Homo sapiens CLIC3, Chloride intracellular channel protein 3

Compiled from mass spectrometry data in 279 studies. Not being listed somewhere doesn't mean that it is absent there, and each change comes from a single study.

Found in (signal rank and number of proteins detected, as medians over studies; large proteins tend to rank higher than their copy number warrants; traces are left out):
skin organoid epidermis | rank 220 of 7100 (1 study)
amnion | rank 180 of 2100 (1 study)
bronchial epithelial cells (Homo sapiens with Severe acute respiratory syndrome-related coronavirus) | rank 310 of 5400 (1 study)
epidermis of skin equivalent | rank 290 of 3700 (1 study)
bronchial epithelial cells (Homo sapiens with Severe acute respiratory syndrome coronavirus 2) | rank 360 of 5400 (1 study)
organotypic epidermis | rank 420 of 6700 (1 study)
ACH-3P cells | rank 290 of 2600 (1 study)
gingival crevicular fluid (Homo sapiens with microbial community) | rank 300 of 2500 (1 study)
sputum | rank 290 of 1900 (2 studies, 230 to 340)
esophageal epithelium | rank 340 of 2500 (1 study)
NCI-H1975 cells | rank 690 of 7900 (1 study)
intestinal epithelial cell monolayers | rank 580 of 5500 (1 study)
OECM-1 cells | rank 670 of 6700 (1 study)
embryo | rank 280 of 1200 (1 study)
tonsil | rank 580 of 5000 (1 study)
epidermis | rank 360 of 1900 (3 studies, 280 to 730)
cervix | rank 190 of 460 (1 study)
hair shaft | rank 190 of 440 (2 studies, 160 to 220)
stratum corneum | rank 550 of 3500 (1 study)
placenta barrier model | rank 860 of 7000 (1 study)
esophagus | rank 550 of 2800 (6 studies, 290 to 3800)
amniotic fluid cells | rank 440 of 1800 (3 studies, 220 to 580)
chorionic villi | rank 360 of 1100 (2 studies, 250 to 460)
trophoblast stem cells | rank 830 of 5200 (2 studies, 500 to 1200)
RERF-LC-KJ cells | rank 660 of 3300 (1 study)
lung | rank 690 of 3400 (7 studies, 640 to 3000)
placenta | rank 480 of 1600 (3 studies, 240 to 990)
lymph node | rank 560 of 2000 (1 study)
MCF7 and T47D cells | rank 1100 of 7400 (1 study)
SCC13 cells | rank 850 of 4400 (1 study)
saliva (microbial community with Homo sapiens) | rank 460 of 1100 (1 study)
buccal epithelial cells | rank 300 of 440 (1 study)
AGS cells | rank 1000 of 5300 (3 studies, 730 to 3900)
T47D cells | rank 1100 of 4800 (7 studies, 400 to 1400)
uterine fluid | rank 800 of 2400 (1 study)
urine | rank 730 of 2000 (3 studies, 440 to 760)
bronchial epithelial cells | rank 1100 of 4600 (2 studies, 380 to 1900)
thyroid gland | rank 1100 of 4000 (3 studies, 580 to 1800)
BeWo b30 cells | rank 1100 of 4000 (1 study)
thyroid | rank 800 of 1900 (2 studies, 720 to 870)
gingiva | rank 690 of 1400 (1 study)
SK-OV-3 cells | rank 1300 of 4800 (3 studies, 1200 to 2700)
jejunal enteroids | rank 1500 of 6700 (1 study)
lung alveoli | rank 800 of 1700 (1 study)
bronchoalveolar lavage fluid | rank 1100 of 3200 (2 studies, 940 to 1300)
bone marrow mesenchymal stem cells | rank 840 of 1700 (1 study)
tear fluid | rank 1200 of 3100 (4 studies, 1200 to 1600)
MCF-7 cells | rank 1500 of 4700 (25 studies, middle half 1000 to 2200)
skin | rank 1300 of 3400 (7 studies, 660 to 2200)
tear fluid and conjunctival cells | rank 740 of 1100 (1 study)
luminal progenitor cells | rank 1700 of 5800 (1 study)
OE19 cells | rank 1300 of 3200 (1 study)
alveoli | rank 850 of 1400 (1 study)
H1944 cells | rank 1200 of 2700 (1 study)
intestinal organoid monolayers (Homo sapiens with microbial community) | rank 1800 of 6300 (1 study)
lung tumor | rank 1900 of 6600 (3 studies, 1900 to 2700)
JSQ-3 cells | rank 1300 of 3300 (1 study)
maternal-fetal contact region | rank 830 of 1200 (1 study)
ocular surface | rank 960 of 1600 (1 study)
thrombus | rank 1200 of 2300 (1 study)
H226 cells | rank 1400 of 3100 (1 study)
head and neck squamous cell carcinoma tumor | rank 2300 of 9200 (1 study)
SW1990 cells | rank 2100 of 7000 (1 study)
dental plaque (microbial community with Homo sapiens) | rank 1200 of 2500 (1 study)
BT-20 cells | rank 2100 of 6000 (2 studies, 1700 to 2500)
epithelium overlying fibroblastic foci | rank 1400 of 2500 (1 study)
PNT1A cells | rank 2000 of 5300 (1 study)
KGN cells | rank 1800 of 4200 (2 studies, 1500 to 2200)
sperm | rank 2000 of 5000 (3 studies, 1200 to 5000)
gastric cancer cell lines | rank 2400 of 7500 (1 study)
urothelial cells (Homo sapiens with BK polyomavirus) | rank 2400 of 7500 (1 study)
SK-BR-3 cells | rank 2100 of 5600 (3 studies, 630 to 3300)
MFM223 and MDA-MB-231 cells | rank 2400 of 6900 (1 study)
pancreatic duct-like organoids | rank 1900 of 4200 (1 study)
meningioma | rank 1400 of 2100 (1 study)
RT-112 cells | rank 1500 of 2600 (1 study)
HCC1937 cells | rank 1900 of 4100 (1 study)
alveolar type 2 epithelial cells | rank 1500 of 2600 (1 study)
tumor interstitial fluid | rank 1400 of 2200 (1 study)
umbilical cord blood | rank 1500 of 2200 (1 study)
BT-549 cells | rank 2200 of 4800 (1 study)
urothelial cells | rank 2800 of 7500 (1 study)
SQ20B cells | rank 1800 of 3200 (1 study)
enteroids | rank 2600 of 6300 (1 study)
Caco-2 cells | rank 2600 of 6300 (2 studies, 2500 to 2700)
pancreatic stellate cells | rank 2100 of 4200 (1 study)
pancreas | rank 2600 of 6400 (1 study)
NCI-H1650 cells | rank 1900 of 3300 (1 study)
granulosa cells | rank 2400 of 5200 (2 studies, 1800 to 3000)
placental villi | rank 1900 of 3200 (1 study)
MDA-MB-231 cells | rank 2500 of 5700 (19 studies, middle half 1800 to 3200)
placental villi (Homo sapiens with Zika virus) | rank 1900 of 3200 (1 study)
meibomian gland carcinoma cells | rank 2100 of 3800 (1 study)
peripheral blood mononuclear cells | rank 2800 of 6300 (3 studies, 1600 to 3400)
DLD-1 cells | rank 3400 of 8900 (3 studies, 2800 to 6600)
oral squamous cell carcinoma | rank 2400 of 4600 (1 study)
A1847 cells | rank 2400 of 4400 (1 study)
Caco-2 cells (Homo sapiens with Severe acute respiratory syndrome coronavirus 2) | rank 3100 of 7400 (1 study)
mammary epithelial and breast cancer cell lines | rank 2400 of 4300 (1 study)
SiHa cells (Homo sapiens with Human papillomavirus type 16) | rank 2300 of 3900 (1 study)
SNU-387 cells | rank 3000 of 6300 (2 studies, 2500 to 3500)
T cells | rank 2800 of 5400 (1 study)
HGEK-16 gingival keratinocytes (Homo sapiens with Aggregatibacter aphrophilus with Aggregatibacter actinomycetemcomitans) | rank 2200 of 3300 (1 study)
HGEK-16 gingival keratinocytes | rank 2100 of 3100 (1 study)
HGEK-16 gingival keratinocytes (Homo sapiens with Aggregatibacter actinomycetemcomitans) | rank 2200 of 3300 (1 study)
HaCaT cells | rank 3600 of 8400 (3 studies, 1400 to 5500)
HGEK-16 gingival keratinocytes (Homo sapiens with Aggregatibacter aphrophilus) | rank 2300 of 3300 (1 study)
HT-29 cells | rank 3900 of 9400 (2 studies, 3200 to 4500)
mesenchymal stem cells | rank 2300 of 3300 (1 study)
HMC3 cells | rank 3700 of 8200 (1 study)
low-grade serous ovarian carcinoma cell lines | rank 3000 of 5500 (1 study)
A431 cells | rank 3300 of 6200 (2 studies, 2000 to 4600)
colon cancer cells | rank 3300 of 6100 (1 study)
hepatic stellate cells | rank 3400 of 6400 (1 study)
skin fibroblasts | rank 2700 of 4100 (3 studies, 2500 to 2800)
SKOV3-IP1 cells | rank 3400 of 6300 (1 study)
pancreatic tumor | rank 4000 of 8200 (2 studies, 3200 to 4700)
LM3 cells | rank 3200 of 5300 (1 study)
22Rv1 cells | rank 3200 of 5200 (5 studies, 2700 to 3400)
U2OS cells | rank 4300 of 9300 (2 studies, 2600 to 6000)
dermal fibroblasts | rank 3400 of 5900 (3 studies, 2400 to 4700)
pancreatic stroma | rank 3300 of 5300 (1 study)
colon goblet cells | rank 3800 of 6800 (1 study)
cholangiocytes | rank 4000 of 7500 (1 study)
colon organoids | rank 4000 of 7500 (1 study)
N/TERT-1 keratinocytes | rank 3900 of 6900 (1 study)
Panc 10.05 cells | rank 3500 of 5500 (1 study)
MCF10A cells | rank 4100 of 7300 (3 studies, 1600 to 5400)
SNU-423 cells | rank 3900 of 6600 (1 study)
Calu-3 cells (Homo sapiens with Severe acute respiratory syndrome coronavirus 2) | rank 4200 of 7400 (1 study)
aortic smooth muscle cells | rank 3600 of 5300 (1 study)
Calu-3 cells | rank 4300 of 7400 (1 study)
embryoid bodies | rank 4700 of 8900 (1 study)
melanoma | rank 3900 of 6100 (2 studies, 3000 to 4800)
mesangial cells | rank 4200 of 6800 (1 study)
H441 cells | rank 4500 of 7700 (2 studies, 4100 to 4900)
KG-1a cells | rank 3900 of 6000 (1 study)
SW480 cells | rank 4900 of 8800 (2 studies, 4600 to 5200)
kidney tubular epithelial cells | rank 5000 of 9200 (1 study)
MDA-MB-468 cells | rank 5500 of 11000 (1 study)
jejunal enterocytes | rank 4200 of 6200 (1 study)
PC-3 cells | rank 4400 of 6900 (3 studies, 650 to 6200)
HCT116 cells | rank 4300 of 6500 (6 studies, 2000 to 7500)
colorectal cancer organoids | rank 4300 of 6200 (1 study)
mammary xenograft tumor (Homo sapiens with Mus musculus) | rank 4900 of 8100 (1 study)
choroid plexus organoids | rank 4400 of 6300 (1 study)
breast tumor | rank 4500 of 6700 (1 study)
LS1034 cells | rank 5000 of 7900 (1 study)
giant cell tumor of bone cells | rank 4800 of 7000 (1 study)
ovarian tumor | rank 4700 of 6800 (2 studies, 4300 to 5100)
PANC-1 cells | rank 5300 of 8200 (2 studies, 5200 to 5300)
SNU-C5 cells | rank 5400 of 8000 (1 study)
SNU-C5 cells (Homo sapiens with Escherichia coli) | rank 5800 of 9100 (1 study)
foreskin fibroblasts | rank 5900 of 8800 (1 study)
colorectal tumor | rank 6500 of 10000 (1 study)
1321N1 cells | rank 7400 of 11000 (1 study)
LS180 cells | rank 7600 of 11000 (1 study)

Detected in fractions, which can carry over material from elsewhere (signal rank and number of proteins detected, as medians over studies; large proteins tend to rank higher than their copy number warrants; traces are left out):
JEG-3 cells, extracellular vesicles (Homo sapiens with Zika virus) | rank 74 of 1600 (1 study)
JEG-3 cells, extracellular vesicles | rank 130 of 1600 (1 study)
amniotic fluid, extracellular vesicles | rank 210 of 3400 (3 studies, 190 to 390)
MCF7 cells, extracellular vesicles | rank 400 of 2600 (1 study)
16HBE14o- cells, extracellular vesicles | rank 310 of 1200 (1 study)
16HBE14o- cells, microvesicles | rank 590 of 3800 (1 study)
nasal epithelial cells, mucus | rank 850 of 4000 (1 study)
bronchial epithelial cells, mucus | rank 920 of 4000 (1 study)
16HBE14o- cells, microvesicles (Homo sapiens with Mycobacteroides abscessus) | rank 1100 of 4500 (1 study)
MDA-MB-231 cells, cytosol | rank 1100 of 4200 (1 study)

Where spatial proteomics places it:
cytosol | SGBS preadipocytes, CFBE41o- cells

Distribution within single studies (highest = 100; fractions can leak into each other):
breast cancer cell lines 100, stomach cancer cell lines 61, large intestine cancer cell lines 54, ovary cancer cell lines 48, down to biliary tract cancer cell lines 15
SK-BR-3 cells 100, MCF7 cells 73, LCC2 cells 38, HCC1954 cells 36, down to BT-549 cells 21
HCC1419 cells 100, T47D cells 89, BT-20 cells 47, MCF7 cells 28, down to SUM149PT cells 16
HCC1937 cells 100, MDA-MB-453 cells 77, SUM185PE cells 70, MDA-MB-231 cells 46, down to HCC2157 cells 25
embryoid bodies 100, foreskin fibroblasts 57, embryonic stem cells 26
SNU-182 cells 100, SNU-387 cells 14, Hep3B cells 7, Huh7 cells 4, down to HLF cells 1
MCF7 cells 100, NCI-H1975 cells 98, A431 cells 5
SW1990 cells 100, Panc 10.05 cells 33, HPAC cells 25, PANC-1 cells 17, down to AsPC-1 cells 12

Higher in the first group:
gefitinib (24 h) vs untreated, both with control siRNA [human A431 epidermoid carcinoma cells]: 1.6-fold (n=3)
gefitinib (48 h) vs untreated, both with control siRNA [human A431 epidermoid carcinoma cells]: 2.2-fold (n=3)
gefitinib (24 h) vs untreated, both with BCL6 siRNA [human A431 epidermoid carcinoma cells]: 1.4-fold (n=3)
gefitinib (48 h) vs untreated, both with BCL6 siRNA [human A431 epidermoid carcinoma cells]: 2-fold (n=3)
about 26 weeks vs about 20 weeks of gestation [albumin-depleted amniotic fluid from pregnant women]: 1.3-fold (n=7)
osteogenic induction for 14 days vs growth medium (day 0), control shRNA cells [human ASC/TERT1 adipose-derived mesenchymal stem cells carrying a control shRNA vector]: quantified only in shCtrl day 14 (n=3)
triple-negative breast tumor vs matched adjacent non-tumor tissue [surgically resected breast tissue from patients with triple-negative breast cancer]: 2.4-fold (n=9)
high-grade (degraded) vs low-grade (intact) cartilage from the same patients [chondrocytes freshly isolated from knee cartilage of people with osteoarthritis]: 1.4-fold (n=68)
differentiated cells vs stem cells [differentiated epithelial cells of human colon organoids grown in vitro vs stem cells of human colon organoids grown in vitro]: 2.8-fold (n=3)
embryoid body differentiation vs undifferentiated stem cells [embryoid bodies differentiated from human HS980 embryonic stem cells vs human HS980 embryonic stem cells]: 3.7-fold (n=3)
toxic epidermal necrolysis vs healthy skin [pan-cytokeratin-positive keratinocytes laser-microdissected from FFPE skin biopsies of people]: 2.2-fold (n=5)
neoplastic parenchyma vs histologically healthy acinar parenchyma [microdissected parenchymal regions of pancreas from pancreatic ductal adenocarcinoma patients]: 13-fold (n=9)
auxin-induced UPF1 depletion (24 h) vs DMSO [human HCT116 cells with auxin-inducible degron-tagged UPF1]: 1.8-fold (n=4)
PHD2 and GSTP1 double knockout vs control [human HT29 colorectal cancer cells]: 3.2-fold (n=3)
2D monolayer vs 3D enteroid, both in organoid growth medium [human enteroid-derived intestinal epithelial cell monolayers vs human 3D intestinal enteroids]: 9.5-fold (n=3)
PUM2 siRNA vs non-targeting siRNA [human KGN granulosa tumor cells]: 1.5-fold (n=3)
TGF-β1 (10 days) vs untreated [human MCF10A cells]: 1.9-fold (n=2)
STARD7 shRNA knockdown vs control shRNA [human MCF7 breast cancer cells]: 2-fold (n=3)
palbociclib (7 days) vs DMSO, in serum-containing medium [human MDA-MB-231 breast cancer cells]: 3.7-fold (n=2)
palbociclib (7 days) vs DMSO, serum-free medium for the last 24 h [human MDA-MB-231 breast cancer cells]: 3.4-fold (n=3)
MDA-MB-231 triple-negative breast cancer cells vs non-tumorigenic MCF-10A cells [human MDA-MB-231 breast cancer cells vs human MCF-10A breast epithelial cells]: 12-fold (n=9)
RMC-7977 (24 h) vs DMSO [human PANC-1 pancreatic cancer cells]: 2.1-fold (n=3)
RMC-7977 (168 h) vs DMSO [human PANC-1 pancreatic cancer cells]: 2-fold (n=3)
pancreatic ductal adenocarcinoma vs normal [formalin-fixed paraffin-embedded pancreas tissue from people]: quantified only in ductal adenocarcinoma (n=9)
500 nM decitabine vs untreated [human SKOV3-IP1 ovarian cancer cells]: 3.6-fold (n=3)
synovial sarcoma vs undifferentiated pleomorphic sarcoma [formalin-fixed paraffin-embedded soft tissue sarcoma tumours from patients]: 2.2-fold (n=8)
hypoxia vs normoxia, both at pH 7.4 [human SW1222 colorectal cancer cells]: quantified only in hypoxia pH 7.4 (n=3)
acidic pH 6.4 vs pH 7.4, both in hypoxia [human SW1222 colorectal cancer cells]: 5.5-fold (n=3)
stage T2-T3 grade 3 vs stage Ta grade 1 tumours [urothelial bladder cancer tissue from patients]: 8.7-fold (n=6)

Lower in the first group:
22Rv1 prostate cancer cells vs benign RWPE-1 cells, both in MEM [human 22Rv1 prostate cancer cells vs human RWPE-1 benign prostate epithelial cells]: 3.8-fold (n=3)
dBET6-resistant vs parental [human A1847 ovarian cancer cells]: 3.4-fold (n=4)
SARS-CoV-2 infection (24 h) vs mock [human Caco-2 cells]: 1.3-fold (n=3)
Torin plus CK2 inhibitor vs Torin alone [cultured human cells (FamB set)]: 1.5-fold (n=4)
FBL knockdown vs scrambled control, 96 h [cultured human cells]: 1.3-fold (n=3)
conversion into adipocyte-like cells vs non-converted fibroblasts [normal human dermal fibroblasts cultured in vitro]: quantified only in Fibroblasts (n=6)
rosiglitazone vs solvent control [adipocytes differentiated in culture from stromal vascular fraction cells of human subcutaneous adipose tissue]: 1.8-fold (n=7)
active eosinophilic esophagitis vs controls without active disease [esophageal biopsies from people]: 2.4-fold (n=15)
Barrett's esophagus vs normal esophagus [esophageal biopsies from humans]: 3.3-fold (n=5)
eosinophilic esophagitis vs healthy control [esophageal epithelial biopsies from adults]: 1.8-fold (n=10)
BRG1 knockout after 8 months vs early time point [human HCT116 colorectal cancer cells]: 2.3-fold (n=2)
dTAG ligand treatment vs untreated [human HCT116 cells with dTAG-tagged Symplekin]: 1.6-fold (n=4)
narciclasine (24 h) vs DMSO [human HMC3 microglial cells]: 2.7-fold (n=3)
Torin2 (24 h) vs DMSO [human HMC3 microglial cells]: 3-fold (n=3)
RSL3 vs vehicle (DMSO) [human HT-1080 fibrosarcoma cells]: 1.4-fold (n=3)
iPSC 201B7 vs parental dermal fibroblasts [human induced pluripotent stem cells 201B7 vs human dermal fibroblasts HDF1388 in culture]: quantified only in Fibroblasts (n=3)
passage 0 vs day 17 of differentiation [human induced pluripotent stem cells differentiated into keratinocytes in culture]: 4.2-fold (n=5)
basal-out suspension culture vs Matrigel culture, both in differentiation medium for 6 days [human jejunal enteroids derived from adult stem cells]: 3.1-fold (n=4)
erdafitinib-resistant vs parental [human JMSU1 bladder cancer cells]: 2.3-fold (n=3)
LNCaP prostate cancer cells vs benign RWPE-1 cells, both in MEM [human LNCaP prostate cancer cells vs human RWPE-1 benign prostate epithelial cells]: quantified only in RWPE-1 MEM (n=3)
idiopathic pulmonary fibrosis vs control [lung tissue biopsies from adult patients]: 3.4-fold (n=11)
lung adenocarcinoma vs matched adjacent normal lung [surgically resected lung tissue from lung adenocarcinoma patients]: 12-fold (n=22)
lung tumor vs normal tumor-adjacent tissue [lung tissue of non-small cell lung cancer patients]: 5.7-fold (n=25)
large cell neuroendocrine carcinoma vs adenocarcinoma [early-stage non-small cell lung cancer tumours]: 1.4-fold (n=10)
stimulation (anti-CD3/CD28, IL-12, IL-18, 18 h) vs IL-2 only [IL-2 expanded human MAIT cells isolated from blood and cultured]: 2.6-fold (n=4)
co-culture with MDA-MB-231 cells (24 h, Transwell) vs culture alone [human MCF7 breast cancer cells]: 1.5-fold (n=3)
co-culture with neural progenitor cells vs spheroids alone [human MCF-7 breast cancer cells FACS-sorted from 3D spheroids]: 1.4-fold (n=4)
Melbourne Medium vs conventional DMEM, both in 2D culture [human MCF-7 breast cancer cells]: 1.8-fold (n=4)
long-term estrogen-deprived (LTED) vs parental, both serum-starved and unstimulated [human MCF7 breast cancer cells]: 16-fold (n=3)
tamoxifen-resistant (TAMR) vs parental, both serum-starved and unstimulated [human MCF7 breast cancer cells]: 13-fold (n=3)
long-term estrogen-deprived (LTED) cells in their own estrogen-free medium vs parental cells in normal medium [human MCF7 breast cancer cells]: 9.4-fold (n=3)
tamoxifen-resistant (TAMR) cells with 4-hydroxytamoxifen vs parental cells in normal medium [human MCF7 breast cancer cells]: 19-fold (n=3)
long-term estrogen deprivation vs parental regular medium [human MCF7 breast cancer cells]: 22-fold (n=3)
day 10 vs day 1 of differentiation, without IGF1 [primary human myotubes differentiated in culture from skeletal muscle myoblasts in serum-free medium]: 9.2-fold (n=4)
day 10 vs day 1 of differentiation, with IGF1 [primary human myotubes differentiated in culture from skeletal muscle myoblasts in serum-free medium]: 4.8-fold (n=4)
PC3 prostate cancer cells vs benign RWPE-1 cells, both in MEM [human PC3 prostate cancer cells vs human RWPE-1 benign prostate epithelial cells]: 5.5-fold (n=3)
KSFM vs MEM culture medium in RWPE-1 cells [human RWPE-1 benign prostate epithelial cells]: 2.2-fold (n=3)
2 days after wounding vs 1 day after wounding [full-thickness skin biopsies from leg wounds of healthy older adults]: 1.4-fold (n=14)
SW620 vs SW480 cells [human SW620 colorectal adenocarcinoma cells vs human SW480 colorectal adenocarcinoma cells]: 1.3-fold (n=3)

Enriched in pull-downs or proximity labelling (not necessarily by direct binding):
ERα pull-down vs IgG, both dTRIM24-treated [RIME pull-downs from human MCF-7 cells]: quantified only in ER dTRIM24 (n=4)

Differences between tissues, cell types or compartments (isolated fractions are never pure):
nucleus vs cytosol, resting cells [Homo sapiens CD4+ T cells]: 2.8-fold lower (n=3)
membrane/organelle fraction vs cytosol, resting cells [Homo sapiens CD4+ T cells]: 2.5-fold lower (n=3)
epithelium overlying fibroblastic foci vs IPF alveoli [laser-capture microdissected formalin-fixed lung tissue from humans]: 2.1-fold lower (n=11)
fibroblastic foci vs IPF alveoli [laser-capture microdissected formalin-fixed lung tissue from humans]: 11-fold lower (n=12)
small extracellular vesicles vs cell lysate [human SW620 colorectal cancer cells]: quantified only in SW620 sEV (n=3)

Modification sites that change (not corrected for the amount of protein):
S49 phosphorylation (O95833): long-term estrogen-deprived (LTED) vs parental, both serum-starved and unstimulated [human MCF7 breast cancer cells]: 19-fold lower (n=3)
S49 phosphorylation (O95833): PPP1R9B knockout vs parental cells [human MDA-MB-231 breast cancer cells]: 4.3-fold higher (n=3)
S49 phosphorylation (O95833): MRTX1257 (24 h) vs DMSO [human SW837 colorectal cancer cells]: 1.6-fold higher (n=4)
S49 phosphorylation (O95833): MRTX1257 (72 h) vs DMSO [human SW837 colorectal cancer cells]: 1.8-fold higher (n=4)